nuoH NADH-quinone oxidoreductase subunit H, Pseudomonas putida

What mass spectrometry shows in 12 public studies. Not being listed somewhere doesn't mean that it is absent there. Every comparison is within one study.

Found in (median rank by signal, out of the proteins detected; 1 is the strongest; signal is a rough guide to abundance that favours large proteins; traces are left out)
cultured cells  no. 1000 of 1900 (12 studies, middle half 760 to 1100)

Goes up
rhamnolipid-producing Pseudomonas putida JAG1 (KT2440 derivative) cells grown in M9 mineral medium; acetate vs glucose as sole carbon source: 2-fold (n=5)

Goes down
Pseudomonas putida KT2440 CRISPRi strains engineered for isoprenol production; CRISPRi PP_0368+PP_0528+PP_0812 vs control strain: 2.1-fold (n=3)
Pseudomonas putida KT2440 CRISPRi strains engineered for isoprenol production; CRISPRi PP_0368+PP_0812+PP_0813+PP_0815 vs control strain: 1.7-fold (n=3)
Pseudomonas putida KT2440 CRISPRi strains engineered for isoprenol production; CRISPRi PP_0368+PP_0812+PP_0815+PP_2136 vs control strain: 1.5-fold (n=3)
Pseudomonas putida KT2440 CRISPRi strains engineered for isoprenol production; CRISPRi PP_0812+PP_0813+PP_1317 vs control strain: 2.4-fold (n=3); this study has 3 more such comparisons